# Hydrolase, carbon-nitrogen family (SAUSA300_1987) in Staphylococcus aureus

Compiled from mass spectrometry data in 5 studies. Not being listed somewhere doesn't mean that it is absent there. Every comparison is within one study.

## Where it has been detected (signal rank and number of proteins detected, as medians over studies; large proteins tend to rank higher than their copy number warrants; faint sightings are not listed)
- cultured cells	#1100 of 1900 (3 studies, 840 to 1300)

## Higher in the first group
- Staphylococcus aureus USA300 Lac (JE2) cells; 6 µM L15 (5 h) vs DMSO: 2.3× (n=4)
- cells of Staphylococcus aureus USA300 LAC grown in TSB; 16 h vs 3 h of growth: 2.3× (n=4)
- Staphylococcus aureus USA300 JE2 cultures in BHI broth; cefazolin (16 µg/mL) vs untreated: 2.8× (n=3)

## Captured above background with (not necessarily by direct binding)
- probe-labelled Staphylococcus aureus USA300 cells, avidin pull-down; probe Cl-PM-P1 10 µM vs DMSO: 3.1× (n=4)